**NADH dehydrogenase [ubiquinone] 1 beta subcomplex subunit 6 (NDUFB6), Bos taurus**

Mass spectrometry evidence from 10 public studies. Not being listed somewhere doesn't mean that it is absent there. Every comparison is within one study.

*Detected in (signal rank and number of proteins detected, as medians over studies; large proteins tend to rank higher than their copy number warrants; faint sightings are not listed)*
  myoblasts — no. 930 of 4800 (1 study)
  granulosa cells — no. 880 of 4100 (1 study)
  sperm — no. 590 of 1700 (3 studies, 490 to 630)
  kidney — no. 1300 of 5200 (1 study)
  blastocyst — no. 1400 of 2300 (1 study)
  arcuate nucleus — no. 2500 of 4300 (1 study)
  testis — no. 2600 of 4400 (1 study)

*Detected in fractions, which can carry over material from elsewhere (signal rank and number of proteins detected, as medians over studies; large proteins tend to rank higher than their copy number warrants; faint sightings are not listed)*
  heart, mitochondria — no. 86 of 3500 (1 study)

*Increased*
  primary bovine myoblast lines derived from skeletal muscle and expanded in culture | conventional differentiation medium vs undifferentiated myoblasts in myoblast medium | 1.5-fold (n=2)